# ycfS (Probable L,D-transpeptidase YcfS) in Escherichia coli

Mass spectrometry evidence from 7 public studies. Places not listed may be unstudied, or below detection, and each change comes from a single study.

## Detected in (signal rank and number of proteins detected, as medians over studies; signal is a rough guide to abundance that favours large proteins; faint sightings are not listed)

• cultured cells: #1200 of 2200 (4 studies, 890 to 1500)

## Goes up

• TMN vs water control [biofilms of Escherichia coli strain Ec223]: 2.3× (n=4)
• 5x rnpA49 amplification vs rnpA49 parent, both at 30 C [Escherichia coli K-12 MG1655 cultures]: 1.7× (n=2)
• 5x rnpA49 amplification vs rnpA49 parent, both at 40 C [Escherichia coli K-12 MG1655 cultures]: 1.9× (n=2)

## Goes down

• norvaline added vs no addition, editing-deficient IleRS [Escherichia coli K-12 cells]: quantified only in ed blank (n=4)
• fur deletion vs wild type, aerobic growth [Escherichia coli K-12 MG1655 cells grown in MOPS glucose minimal medium]: 3× (n=3)